**4-carboxymuconolactone decarboxylase (BT_1393), Bacteroides thetaiotaomicron [Q8A7Y1]**

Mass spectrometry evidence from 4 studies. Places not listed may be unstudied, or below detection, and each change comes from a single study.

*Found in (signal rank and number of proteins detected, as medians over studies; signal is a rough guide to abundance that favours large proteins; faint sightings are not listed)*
* cultured cells (Bacteroides thetaiotaomicron with Agathobacter rectalis); #930 of 2000 (1 study)
* cultured cells; #990 of 2000 (3 studies, 720 to 1200)

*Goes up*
* egg-white protein vs yeast protein as sole carbon source [Bacteroides thetaiotaomicron VPI-5482 cultures in minimal medium]: 3.9× (n=4)

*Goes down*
* BT1221 (G6PDH) deletion vs wild type [whole cells of Bacteroides thetaiotaomicron VPI-5482]: 1.6× (n=6)
* rokA deletion in ppGpp0 background vs ppGpp0 alone [whole cells of Bacteroides thetaiotaomicron VPI-5482]: 1.5× (n=6)